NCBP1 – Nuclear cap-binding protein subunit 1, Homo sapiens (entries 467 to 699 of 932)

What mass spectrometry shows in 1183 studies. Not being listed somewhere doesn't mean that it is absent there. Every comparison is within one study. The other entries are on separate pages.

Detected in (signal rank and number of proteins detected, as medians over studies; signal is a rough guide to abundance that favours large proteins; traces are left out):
  CD8+ T cell clones: rank 1300 of 2800 (1 study)
  T47D cells: rank 1700 of 4800 (7 studies, 880 to 2200)
  A549-ACE2 cells (Homo sapiens with Severe acute respiratory syndrome-related coronavirus): rank 1800 of 5700 (1 study)
  HPAF-II cells: rank 1500 of 3800 (2 studies, 1400 to 1500)
  conventional CD4+ T cells: rank 1300 of 3000 (1 study)
  BT12 cells: rank 1200 of 2400 (1 study)
  blood outgrowth endothelial cells: rank 2200 of 8300 (1 study)
  OMM2.5 cells: rank 1400 of 3400 (1 study)
  bone marrow mesenchymal stem cells: rank 1800 of 5500 (2 studies, 1500 to 2100)
  myoblasts: rank 1100 of 2000 (1 study)
  HFF-1 cells: rank 1800 of 5400 (3 studies, 1400 to 1800)
  frontal lobe: rank 1300 of 3000 (1 study)
  CD3+ T cells: rank 1400 of 3100 (1 study)
  metastatic pancreatic ductal adenocarcinoma tumor: rank 2000 of 7000 (1 study)
  astrocytes (Homo sapiens with Severe acute respiratory syndrome coronavirus 2): rank 1800 of 5600 (1 study)
  SUIT-2.028 cells: rank 1000 of 1700 (1 study)
  ovarian tumor: rank 2100 of 7300 (3 studies, 1900 to 2200)
  RPMI-8226 cells: rank 1900 of 6200 (2 studies, 1900 to 2000)
  trophectoderm stem cells: rank 1400 of 3000 (1 study)
  THP-1 cells (Homo sapiens with Mycobacterium marinum): rank 1400 of 3100 (1 study)
  kidney tubulointerstitium: rank 2100 of 6800 (1 study)
  pericytes (Homo sapiens with Human immunodeficiency virus 1 with Severe acute respiratory syndrome coronavirus 2): rank 2000 of 6500 (1 study)
  LNCaP-abl cells: rank 1100 of 1900 (1 study)
  fibroblasts (Homo sapiens with Murine respirovirus): rank 2100 of 7300 (1 study)
  SK-N-SH cells: rank 1500 of 3300 (1 study)
  cardiac organoids: rank 1900 of 5200 (2 studies, 1800 to 1900)
  ChiPS4 cells: rank 1600 of 3900 (1 study)
  Tig120 fibroblasts: rank 1500 of 3500 (1 study)
  cultured adipocytes: rank 2000 of 6000 (1 study)
  mature monocyte-derived dendritic cells (Homo sapiens with human herpesvirus 1): rank 1600 of 3800 (1 study)
  iPSC-derived dopaminergic neurons: rank 2400 of 8800 (1 study)
  placenta: rank 1000 of 1600 (1 study)
  MUTZ-3 cells: rank 1700 of 4200 (1 study)
  NCI-H2030 cells: rank 2000 of 5600 (2 studies, 1700 to 2200)
  kidney cortex: rank 2100 of 6200 (1 study)
  podocytes: rank 1400 of 2700 (2 studies, 1200 to 1500)
  dermal lymphatic endothelial cells: rank 1800 of 4600 (1 study)
  SK-N-SH cells (Homo sapiens with West Nile virus): rank 1500 of 3200 (1 study)
  honeycomb cyst airway: rank 1600 of 3500 (1 study)
  SK-N-SH cells (Homo sapiens with Japanese encephalitis virus): rank 1500 of 3200 (1 study)
  mature monocyte-derived dendritic cells: rank 1600 of 3800 (1 study)
  HGEK-16 gingival keratinocytes (Homo sapiens with Aggregatibacter aphrophilus with Aggregatibacter actinomycetemcomitans): rank 1500 of 3300 (1 study)
  HMEC-1 cells: rank 1500 of 3300 (1 study)
  monocyte-derived mature dendritic cells (Homo sapiens with Human alphaherpesvirus 2): rank 1700 of 3900 (1 study)
  A549 cells (Homo sapiens with Severe acute respiratory syndrome coronavirus 2): rank 1700 of 4100 (4 studies, 930 to 2100)
  iPSC-derived macrophages: rank 2300 of 7200 (2 studies, 2000 to 2600)
  monocyte-derived mature dendritic cells (Homo sapiens with Human alphaherpesvirus 1): rank 1700 of 3900 (1 study)
  pancreatic tumor: rank 2400 of 8200 (2 studies, 2200 to 2700)
  monocyte-derived mature dendritic cells: rank 1700 of 3900 (1 study)
  fibroblasts: rank 2000 of 5700 (6 studies, 810 to 3100)
  Huh7 xenograft tumor (Homo sapiens with Mus musculus): rank 1800 of 4400 (1 study)
  CHP-212 cells: rank 1200 of 1900 (1 study)
  pelvis: rank 2000 of 5400 (1 study)
  JSQ-3 cells: rank 1600 of 3300 (1 study)
  SeAx cells: rank 1600 of 3500 (1 study)
  HGEK-16 gingival keratinocytes (Homo sapiens with Aggregatibacter actinomycetemcomitans): rank 1600 of 3300 (1 study)
  lung adenocarcinoma cells: rank 2300 of 7100 (2 studies, 1400 to 3100)
  foreskin fibroblasts: rank 1900 of 5100 (2 studies, 1700 to 2200)
  pericytes (Homo sapiens with Severe acute respiratory syndrome coronavirus 2): rank 2200 of 6500 (1 study)
  Hs 766T cells: rank 1300 of 2400 (2 studies, 1300 to 1400)
  MFM223 and MDA-MB-231 cells: rank 2300 of 6900 (1 study)
  LNCaP AI cells: rank 2300 of 6700 (1 study)
  bone marrow leukemic blasts: rank 1300 of 2200 (1 study)
  colorectal tumor: rank 1700 of 4000 (5 studies, 1500 to 3100)
  HCC1937 cells: rank 1800 of 4100 (1 study)
  786-O cells: rank 1300 of 2200 (1 study)
  BJ fibroblasts: rank 1400 of 2500 (1 study)
  internal thoracic artery endothelial cells: rank 1500 of 3000 (1 study)
  C3A cells: rank 1600 of 3400 (1 study)
  umbilical cord blood: rank 1300 of 2200 (1 study)
  HFFF2 cells (Homo sapiens with Human betaherpesvirus 5): rank 2300 of 6800 (1 study)
  synovial fibroblasts: rank 2100 of 6000 (1 study)
  mature monocyte-derived dendritic cells (Homo sapiens with human herpesvirus 2): rank 1700 of 3800 (1 study)
  pelvis bone marrow: rank 2100 of 5500 (1 study)
  HK-2 cells: rank 1900 of 4600 (2 studies)
  colon mucosa: rank 1800 of 4200 (3 studies, 1700 to 2600)
  iPSC-derived midbrain dopaminergic neurons: rank 2300 of 6800 (2 studies, 2100 to 2600)
  breast tumor: rank 1900 of 4400 (6 studies, 1400 to 2800)
  jejunal enterocytes: rank 2200 of 6200 (1 study)
  high-grade glioma: rank 1400 of 2300 (1 study)
  UPMM2 cells: rank 1500 of 3000 (1 study)
  jejunal mucosa: rank 2300 of 6400 (1 study)
  stem cell-derived cardiomyocyte aggregates: rank 1800 of 4000 (1 study)
  3D bone model: rank 1600 of 3300 (1 study)
  iPSC-derived cardioids: rank 1900 of 4600 (1 study)
  Expi293F cells: rank 1700 of 3400 (1 study)
  myotubes: rank 1700 of 3500 (2 studies, 1100 to 2300)
  intrahepatic cholangiocarcinoma cell lines: rank 1500 of 2700 (1 study)
  osteoblasts: rank 2400 of 7100 (1 study)
  KGN cells: rank 1800 of 4100 (3 studies, 1300 to 2500)
  LN-18 cells: rank 1400 of 2300 (1 study)
  lung: rank 2100 of 5300 (6 studies, 1700 to 3300)
  A-498 cells: rank 2100 of 5300 (2 studies)
  umbilical vein endothelial cells: rank 2200 of 5600 (4 studies, 1900 to 2800)
  colorectal adenoma: rank 2100 of 5200 (2 studies, 1900 to 2300)
  adipose-derived stem cells: rank 1600 of 3100 (1 study)
  skin fibroblasts: rank 1900 of 4400 (5 studies, 1400 to 2200)
  RD cells (Homo sapiens with Enterovirus A71): rank 1500 of 2600 (1 study)
  teratoma: rank 1700 of 3400 (1 study)
  HGEK-16 gingival keratinocytes (Homo sapiens with Aggregatibacter aphrophilus): rank 1700 of 3300 (1 study)
  skeletal muscle myotubes: rank 1700 of 3400 (2 studies, 1400 to 2000)
  liver metastasis: rank 2500 of 7000 (1 study)
  hepatic progenitor cells: rank 1700 of 3400 (1 study)
  QH cells: rank 1800 of 3500 (1 study)
  NCI-H838 cells: rank 1700 of 3100 (1 study)
  HGEK-16 gingival keratinocytes: rank 1700 of 3100 (1 study)
  hepatocyte-like cells: rank 1700 of 3300 (1 study)
  SK-HEP-1 cells: rank 1800 of 3600 (1 study)
  iPSC-derived endothelial cells: rank 2500 of 6700 (1 study)
  ileum: rank 1800 of 3500 (1 study)
  white matter: rank 2500 of 6900 (1 study)
  NCI-H292 cells: rank 1400 of 2000 (1 study)
  bronchial epithelial cells: rank 2100 of 4600 (2 studies, 1600 to 2600)
  craniopharyngioma: rank 1800 of 3600 (1 study)
  blood neutrophils: rank 1900 of 3900 (8 studies, middle half 1800 to 2200)
  H1975 cells: rank 1700 of 3000 (1 study)
  Capan-2 cells: rank 1500 of 2400 (3 studies, 1400 to 1600)
  CD8+ T cells: rank 1600 of 2800 (2 studies, 1400 to 1800)
  HCT-15 cells: rank 2400 of 5900 (2 studies, 960 to 3800)
  amniotic fluid cells: rank 1600 of 2700 (1 study)
  keratinocytes: rank 2000 of 4200 (5 studies, 870 to 2800)
  BT40 cells: rank 2100 of 4600 (1 study)
  Caki-2 cells: rank 1800 of 3300 (1 study)
  H1944 cells: rank 1600 of 2700 (1 study)
  bone marrow mesenchymal stromal cells: rank 2200 of 4800 (2 studies, 2100 to 2200)
  breast cell lines: rank 1500 of 2300 (1 study)
  pancreatic tumor epithelium: rank 1800 of 3200 (1 study)
  hepatocytes: rank 2300 of 5200 (2 studies, 2000 to 2600)
  intracellular in epithelial cells (Pseudomonas aeruginosa with Homo sapiens): rank 2100 of 4200 (1 study)
  WM-266-4 cells: rank 1600 of 2500 (1 study)
  midbrain organoids: rank 2100 of 4400 (2 studies, 1400 to 2800)
  dental pulp stem cells: rank 2100 of 4400 (1 study)
  NUGC cells: rank 1500 of 2200 (1 study)
  macrophages: rank 1900 of 3600 (2 studies)
  stem cell-derived islets: rank 2200 of 4700 (1 study)
  tonsil: rank 2300 of 5000 (1 study)
  pancreatic neuroendocrine neoplasm: rank 2700 of 7000 (1 study)
  MKN cells: rank 1500 of 2200 (1 study)
  neutrophils: rank 1800 of 3100 (4 studies, 840 to 2200)
  luminal progenitor cells: rank 2500 of 5800 (1 study)
  pancreatic stroma: rank 2400 of 5300 (1 study)
  pancreas: rank 2600 of 6300 (2 studies, 2500 to 2700)
  brain microvascular endothelial cells: rank 2300 of 4900 (5 studies, 1300 to 2500)
  iPSC-derived astrocytes: rank 2700 of 6800 (4 studies, 1500 to 3400)
  melanoma: rank 2800 of 7300 (3 studies, 680 to 2800)
  myospheres: rank 1600 of 2500 (1 study)
  bone marrow plasma cells: rank 2300 of 4900 (2 studies, 1900 to 2800)
  hTERT-BJ-5ta fibroblasts: rank 1600 of 2300 (1 study)
  bile duct: rank 2200 of 4600 (1 study)
  BeWo b30 cells: rank 2100 of 4000 (1 study)
  bone marrow mesenchymal progenitor cells: rank 1900 of 3500 (1 study)
  epidermis of skin equivalent: rank 2000 of 3700 (1 study)
  aortic smooth muscle cells: rank 2400 of 5300 (1 study)
  exocrine pancreas: rank 2500 of 5800 (2 studies, 1900 to 3200)
  meibomian gland carcinoma cells: rank 2000 of 3800 (1 study)
  glioblastoma primary cells: rank 1900 of 3200 (1 study)
  OCI cells: rank 1700 of 2600 (1 study)
  skull bone marrow: rank 2200 of 4300 (1 study)
  pancreatic β-like cell spheroids: rank 1600 of 2400 (1 study)
  limbal epithelial stem cells: rank 2200 of 4100 (1 study)
  SU-DIPGXIII cells: rank 1700 of 2600 (1 study)
  microglia: rank 2900 of 7200 (1 study)
  bronchial epithelial cells (Homo sapiens with Severe acute respiratory syndrome-related coronavirus): rank 2500 of 5400 (1 study)
  Caki-1 cells: rank 1800 of 2800 (2 studies, 1500 to 2200)
  monocytes: rank 1900 of 3000 (3 studies, 910 to 2400)
  colon: rank 2300 of 4300 (4 studies, 1600 to 3000)
  SGBS preadipocytes: rank 1800 of 2600 (1 study)
  tumor: rank 2800 of 6200 (1 study)
  brain: rank 2600 of 5700 (2 studies, 2200 to 3000)
  blastocyst: rank 2700 of 5800 (1 study)
  Huh-7 Lunet cells: rank 1800 of 2700 (1 study)
  nasal epithelium ALI culture: rank 2300 of 4300 (1 study)
  breast: rank 2900 of 6600 (2 studies, 1700 to 4100)
  thyroid gland: rank 2300 of 4100 (2 studies)
  ACHN cells: rank 2100 of 3400 (1 study)
  monocyte-derived macrophages: rank 2700 of 5700 (7 studies, 2100 to 2900)
  pancreatic islets: rank 2500 of 4700 (3 studies, 2300 to 2800)
  CHME3 cells: rank 2200 of 3800 (1 study)
  bronchial epithelial cells (Homo sapiens with Severe acute respiratory syndrome coronavirus 2): rank 2600 of 5400 (1 study)
  valve interstitial cells: rank 3200 of 7600 (1 study)
  ovarian carcinoma: rank 2400 of 4400 (1 study)
  endometrium: rank 2300 of 4000 (1 study)
  circulating osteoprogenitor cells: rank 2000 of 2900 (1 study)
  nasal epithelium ALI culture (Homo sapiens with Severe acute respiratory syndrome coronavirus 2): rank 2400 of 4300 (1 study)
  pancreatic ductal adenocarcinoma xenograft (Homo sapiens with Mus musculus): rank 2000 of 2800 (1 study)
  adipocytes: rank 2000 of 3000 (1 study)
  ECRF24 cells: rank 2100 of 3300 (1 study)
  head and neck squamous cell carcinoma tumor: rank 3600 of 9200 (1 study)
  cerebellum: rank 2300 of 3700 (3 studies, 2100 to 2400)
  H226 cells: rank 2100 of 3100 (1 study)
  exocrine pancreas parenchyma: rank 2900 of 5900 (1 study)
  skin tumor: rank 3100 of 6500 (1 study)
  RCC4 cells: rank 3000 of 6300 (1 study)
  liver: rank 2700 of 5000 (12 studies, middle half 2200 to 3000)
  renal proximal tubular epithelial cells (Homo sapiens with BK polyomavirus): rank 3300 of 7500 (1 study)
  adrenal gland: rank 3200 of 6900 (2 studies, 2500 to 4000)
  articular chondrocytes: rank 3300 of 7200 (1 study)
  liver spheroids: rank 3000 of 5900 (1 study)
  vertebra: rank 3000 of 5700 (1 study)
  MD55A3 cells: rank 3500 of 7700 (1 study)
  renal proximal tubular epithelial cells: rank 3500 of 7500 (1 study)
  germinal vesicle oocytes: rank 3100 of 6000 (1 study)
  kidney: rank 2700 of 4500 (3 studies, 2700 to 2900)
  dermal fibroblasts: rank 3100 of 5800 (7 studies, 1100 to 3600)
  SCC13 cells: rank 2700 of 4400 (1 study)
  hippocampal graft (Homo sapiens with Mus musculus): rank 3600 of 7600 (1 study)
  HK-2 cells (Homo sapiens with Severe acute respiratory syndrome coronavirus 2): rank 2700 of 4300 (1 study)
  skin: rank 2700 of 4200 (6 studies, 1500 to 3200)
  esophagus: rank 3200 of 5900 (2 studies, 2300 to 4100)
  AC16 cells (Homo sapiens with Severe acute respiratory syndrome coronavirus 2): rank 2700 of 4400 (1 study)
  induced hepatocytes: rank 3200 of 5900 (1 study)
  transplanted colon organoids: rank 2900 of 4700 (1 study)
  urinary bladder: rank 2900 of 4600 (1 study)
  MDA-MB-415 cells: rank 2700 of 4000 (1 study)
  prefrontal cortex: rank 3900 of 8500 (1 study)
  coronary artery endothelial cells: rank 2900 of 4800 (2 studies, 2600 to 3200)
  cardiac fibroblasts: rank 2700 of 3900 (1 study)
  skin organoid epidermis: rank 3600 of 7100 (1 study)
  urothelial cells: rank 3800 of 7500 (1 study)
  HFFF2 cells: rank 3600 of 6700 (1 study)
  choroid plexus organoids: rank 3500 of 6300 (1 study)
  gingival fibroblasts (Homo sapiens with Human alphaherpesvirus 1): rank 3200 of 5200 (1 study)
  cerebral cortex: rank 3500 of 6200 (2 studies, 3300 to 3700)
  urothelial cells (Homo sapiens with BK polyomavirus): rank 3900 of 7500 (1 study)
  hippocampus: rank 3300 of 5300 (1 study)
  skull: rank 2900 of 4200 (2 studies, 2300 to 3500)
  intestinal organoid monolayers (Homo sapiens with microbial community): rank 3600 of 6300 (1 study)
  colon goblet cells: rank 3800 of 6800 (1 study)
  myocardium: rank 3600 of 6000 (1 study)
  2-cell embryo: rank 3700 of 6100 (1 study)
  CA1 region of hippocampus: rank 3500 of 5300 (1 study)
  temporal cortex: rank 3600 of 5300 (1 study)
  anterior lens capsule: rank 3700 of 5500 (1 study)